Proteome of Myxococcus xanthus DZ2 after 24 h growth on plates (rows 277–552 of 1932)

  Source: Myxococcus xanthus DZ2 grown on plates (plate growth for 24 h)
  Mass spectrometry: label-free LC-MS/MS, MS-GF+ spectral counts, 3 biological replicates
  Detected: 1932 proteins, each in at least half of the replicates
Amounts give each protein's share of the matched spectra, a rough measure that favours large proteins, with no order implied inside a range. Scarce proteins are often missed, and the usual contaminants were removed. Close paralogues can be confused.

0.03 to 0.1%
Gene or accession	Protein name
AAF87924.1	4-oxalocrotonate decarboxylase-like protein
argE	Acetylornithine deacetylase
asnS	Asparagine--tRNA ligase
clpP2	ATP-dependent Clp protease proteolytic subunit 2
dapB	4-hydroxy-tetrahydrodipicolinate reductase
glpK	Glycerol kinase
gpsA	Glycerol-3-phosphate dehydrogenase [NAD(P)+]
hemE	Uroporphyrinogen decarboxylase
metK	S-adenosylmethionine synthase
mlpA	Putative lipoprotein MlpA
MXAN_1394	UPF0173 metal-dependent hydrolase MXAN_1394
MXAN_6564	Nucleotide-binding protein MXAN_6564
psd	Phosphatidylserine decarboxylase proenzyme
pyrB	Aspartate carbamoyltransferase catalytic subunit
pyrF	Orotidine 5'-phosphate decarboxylase
pyrG	CTP synthase
rph	Ribonuclease PH
rplK	Large ribosomal subunit protein uL11
rplW	Large ribosomal subunit protein uL23
rpmD	Large ribosomal subunit protein uL30
rpoD	RNA polymerase sigma factor RpoD
rpsJ	Small ribosomal subunit protein uS10
rpsK	Small ribosomal subunit protein uS11
serC	Phosphoserine aminotransferase
serS	Serine--tRNA ligase
thiG	Thiazole synthase
tpiA	Triosephosphate isomerase
WP_002614080.1	30S ribosomal protein S21
WP_002635502.1	integration host factor
WP_002635980.1	cold-shock protein
WP_002636736.1	MaoC family dehydratase
WP_002638649.1	hypothetical protein
WP_002640925.1	hypothetical protein
WP_011550166.1	glutathione synthase
WP_011550241.1	amidohydrolase
WP_011550247.1	peptidase M28
WP_011550260.1	hypothetical protein
WP_011550270.1	hypothetical protein
WP_011550279.1	hypothetical protein
WP_011550287.1	RNA-directed DNA polymerase
WP_011550289.1	hypothetical protein
WP_011550305.1	alpha/beta hydrolase
WP_011550329.1	membrane assembly protein AsmA
WP_011550357.1	short-chain dehydrogenase
WP_011550409.1	DNA gyrase subunit B
WP_011550427.1	hypothetical protein
WP_011550526.1	NADP-dependent aryl-alcohol dehydrogenase
WP_011550634.1	glutamine--fructose-6-phosphate aminotransferase
WP_011550654.1	hypothetical protein
WP_011550691.1	energy-dependent translational throttle protein EttA
WP_011550738.1	succinate-semialdehyde dehydrogenase
WP_011550808.1	oxidoreductase
WP_011550877.1	amino acid-binding protein
WP_011551007.1	amidohydrolase
WP_011551033.1	glutamine synthetase
WP_011551073.1	6-phosphogluconolactonase
WP_011551090.1	cystathionine beta-lyase
WP_011551091.1	cystathionine beta-lyase
WP_011551185.1	ribosomal biogenesis GTPase
WP_011551215.1	3-deoxy-8-phosphooctulonate synthase
WP_011551275.1	Fe-S cluster assembly protein SufD
WP_011551276.1	cysteine desulfurase
WP_011551282.1	hypothetical protein
WP_011551298.1	peptidylprolyl isomerase
WP_011551316.1	peptidase M1
WP_011551514.1	PBS lyase
WP_011551533.1	oxidoreductase
WP_011551639.1	AMP-dependent synthetase
WP_011551673.1	DNA starvation/stationary phase protection protein
WP_011551728.1	cold-shock protein
WP_011551738.1	hypothetical protein
WP_011551789.1	deoxyhypusine synthase
WP_011551853.1	lipoxygenase
WP_011551995.1	transcriptional regulator
WP_011552035.1	hypothetical protein
WP_011552036.1	amine oxidase
WP_011552056.1	CoA-binding protein
WP_011552091.1	hypothetical protein
WP_011552098.1	ATP-dependent Clp protease proteolytic subunit
WP_011552107.1	BolA family transcriptional regulator
WP_011552164.1	phosphoribosylaminoimidazolesuccinocarboxamide synthase
WP_011552175.1	peptidase M16
WP_011552308.1	hypothetical protein
WP_011552339.1	methylmalonyl-CoA mutase
WP_011552340.1	methylmalonyl-CoA mutase
WP_011552353.1	hypothetical protein
WP_011552357.1	phosphate transport regulator
WP_011552393.1	glutathione-disulfide reductase
WP_011552442.1	acetyltransferase
WP_011552561.1	MBL fold hydrolase
WP_011552569.1	peptidase
WP_011552585.1	type II secretion system protein GspD
WP_011552597.1	hypothetical protein
WP_011552714.1	peptidylprolyl isomerase
WP_011552722.1	thiol reductase thioredoxin
WP_011552740.1	histidine kinase
WP_011552775.1	AMIN domain-containing protein
WP_011552777.1	hypothetical protein
WP_011552786.1	hypothetical protein
WP_011552787.1	hypothetical protein
WP_011552807.1	osmotically inducible protein OsmC
WP_011552859.1	hypothetical protein
WP_011552897.1	hypothetical protein
WP_011553015.1	AMP-dependent synthetase
WP_011553019.1	SCP-2 sterol transfer family protein
WP_011553032.1	tyrosine--tRNA ligase
WP_011553064.1	gliding motility protein
WP_011553085.1	adenosine deaminase
WP_011553106.1	ferredoxin
WP_011553122.1	transcription termination/antitermination factor NusG
WP_011553129.1	hypothetical protein
WP_011553150.1	glycine--tRNA ligase subunit alpha
WP_011553156.1	secretin
WP_011553193.1	xanthine dehydrogenase
WP_011553235.1	hypothetical protein
WP_011553334.1	arginine--tRNA ligase
WP_011553336.1	hypothetical protein
WP_011553379.1	cold-shock protein
WP_011553412.1	GTP-binding protein
WP_011553422.1	oxidoreductase
WP_011553473.1	peptidase M13
WP_011553536.1	epimerase
WP_011553537.1	UDP-glucose 4-epimerase
WP_011553541.1	dihydroorotase
WP_011553552.1	chorismate synthase
WP_011553607.1	peptidyl-dipeptidase A
WP_011553701.1	sugar phosphotransferase
WP_011553730.1	peptidase M16
WP_011553788.1	GMP synthetase
WP_011553802.1	succinyl-CoA--3-ketoacid-CoA transferase
WP_011553803.1	succinyl-CoA--3-ketoacid-CoA transferase
WP_011553807.1	acyl-CoA dehydrogenase
WP_011553843.1	peptidyl-prolyl cis-trans isomerase
WP_011553888.1	oxidoreductase
WP_011553963.1	hypothetical protein
WP_011554043.1	glutathione S-transferase
WP_011554049.1	arsenic-transporting ATPase
WP_011554054.1	serine protease
WP_011554106.1	delta-aminolevulinic acid dehydratase
WP_011554140.1	hypothetical protein
WP_011554187.1	hypothetical protein
WP_011554190.1	hypothetical protein
WP_011554197.1	hypothetical protein
WP_011554211.1	hypothetical protein
WP_011554224.1	DofB protein
WP_011554270.1	hydroxymethylglutaryl-CoA synthase
WP_011554296.1	hypothetical protein
WP_011554300.1	polyketide synthase
WP_011554307.1	acyl-CoA dehydrogenase
WP_011554392.1	hypothetical protein
WP_011554393.1	esterase
WP_011554430.1	arginase
WP_011554432.1	peptidase S1
WP_011554433.1	serine/threonine protein kinase
WP_011554434.1	saccharopine dehydrogenase
WP_011554452.1	cyclase
WP_011554566.1	phosphoenolpyruvate carboxylase
WP_011554633.1	hypothetical protein
WP_011554693.1	YicC family protein
WP_011554758.1	malonyl CoA-acyl carrier protein transacylase
WP_011554793.1	type VI secretion system-associated protein
WP_011554812.1	superoxide dismutase
WP_011554850.1	hypothetical protein
WP_011554852.1	gliding motility protein
WP_011554870.1	phosphoglucomutase, alpha-D-glucose phosphate-specific
WP_011554925.1	hypothetical protein
WP_011555004.1	hypothetical protein
WP_011555046.1	uracil phosphoribosyltransferase
WP_011555068.1	alkane 1-monooxygenase
WP_011555078.1	acetylornithine carbamoyltransferase
WP_011555110.1	peptidase M1
WP_011555126.1	aminotransferase V
WP_011555149.1	exodeoxyribonuclease III
WP_011555287.1	molecular chaperone DnaK
WP_011555292.1	GDP-mannose 4,6-dehydratase
WP_011555329.1	Fis family transcriptional regulator
WP_011555366.1	hypothetical protein
WP_011555536.1	antifreeze protein, type I
WP_011555555.1	D-alanine--D-alanine ligase
WP_011555638.1	hypothetical protein
WP_011555647.1	
WP_011555657.1	ethylammeline chlorohydrolase
WP_011555675.1	hypothetical protein
WP_011555707.1	protein TolB
WP_011555719.1	acetyl-CoA carboxylase, biotin carboxyl carrier protein
WP_011555720.1	elongation factor P
WP_011555738.1	twitching motility protein PilT
WP_011555759.1	peptidase S41
WP_011555777.1	PrkA protein
WP_011555800.1	molybdenum metabolism regulator
WP_011555802.1	acetyltransferase
WP_011555819.1	beta-ketoacyl synthase
WP_011555875.1	hypothetical protein
WP_011555884.1	peptidase M48
WP_011555903.1	acetyltransferase
WP_011555905.1	hypothetical protein
WP_011555986.1	cold-shock protein
WP_011556055.1	peptidase
WP_011556244.1	ssnA protein
WP_011556274.1	glycine cleavage system protein T
WP_011556288.1	D-3-phosphoglycerate dehydrogenase
WP_011556299.1	hypothetical protein
WP_011556394.1	4-alpha-glucanotransferase
WP_011556412.1	aldo/keto reductase
WP_011556417.1	transporter
WP_011556429.1	FMN reductase
WP_011556449.1	hypothetical protein
WP_011556518.1	peptidase C69
WP_011556590.1	ethanolamine utilization protein EutJ
WP_011556698.1	pterin-4-alpha-carbinolamine dehydratase
WP_011556702.1	succinyl-diaminopimelate desuccinylase
WP_011556723.1	hypothetical protein
WP_011556773.1	thiol reductase thioredoxin
WP_011556774.1	peptidyl-prolyl cis-trans isomerase
WP_011556806.1	dienelactone hydrolase
WP_011556812.1	LuxR family transcriptional regulator
WP_011556814.1	thiol reductase thioredoxin
WP_011556948.1	hypothetical protein
WP_011556956.1	chemotaxis protein MotB
WP_011557009.1	glutathione peroxidase
WP_011557012.1	S-formylglutathione hydrolase
WP_011557076.1	enoyl-CoA hydratase
WP_011557118.1	hypothetical protein
WP_011557229.1	short chain dehydrogenase
WP_011557230.1	acyl-CoA dehydrogenase
WP_011557242.1	alcohol dehydrogenase
WP_011557319.1	hypothetical protein
WP_020477632.1	hypothetical protein
WP_020477714.1	High-affinity carbon uptake protein Hat/HatR
WP_020477788.1	hypothetical protein
WP_020477890.1	chromosome partitioning protein ParB
WP_020478009.1	acyl-CoA dehydrogenase
WP_020478073.1	peptidase M3
WP_020478161.1	aspartate kinase
WP_020478228.1	hypothetical protein
WP_020478246.1	hypothetical protein
WP_020478289.1	translation initiation factor IF-3, partial
WP_020478342.1	acyltransferase
WP_020478362.1	protein phosphatase
WP_020478485.1	leucine--tRNA ligase
WP_020478535.1	hypothetical protein
WP_020478539.1	methionine synthase
WP_020478549.1	UDP-N-acetylmuramate:L-alanyl-gamma-D-glutamyl-meso-diaminopimelate ligase
WP_020478603.1	ATP-dependent protease ATP-binding subunit HslU
WP_020478633.1	peptidase M16
WP_020478654.1	polyketide synthase
WP_020478702.1	ribonucleoside-diphosphate reductase
WP_020478794.1	NADH dehydrogenase subunit C
WP_020478839.1	hybrid sensor histidine kinase/response regulator
WP_020478919.1	hypothetical protein
WP_020478996.1	hypothetical protein
WP_020479038.1	hypothetical protein
WP_020479181.1	serine/threonine protein kinase
WP_026113773.1	transcription termination factor Rho
WP_026113926.1	transcription termination factor Rho
WP_026113958.1	hypothetical protein
WP_026113990.1	acyl dehydratase
WP_026114004.1	long-chain-fatty-acid--CoA ligase
WP_026114016.1	50S ribosomal protein L29
WP_026114025.1	cysteine desulfurase
WP_026114036.1	acetyl-CoA acetyltransferase
WP_026114045.1	2,3,4,5-tetrahydropyridine-2,6-dicarboxylate N-succinyltransferase
WP_026114207.1	cell filamentation protein Fic
WP_026114250.1	acyl-CoA dehydrogenase
WP_026114255.1	dipeptidase
WP_026114285.1	hypothetical protein
WP_026114335.1	membrane protein
WP_026114338.1	glutamyl-tRNA amidotransferase
WP_043612231.1	DNA-binding protein
WP_043612280.1	homogentisate 1,2-dioxygenase
WP_043612288.1	hypothetical protein
WP_043612339.1	dihydrodipicolinate reductase
WP_043613075.1	endopeptidase
WP_043662122.1	hypothetical protein
WP_044272965.1	peptidase M16
WP_044273592.1	cysteine--tRNA ligase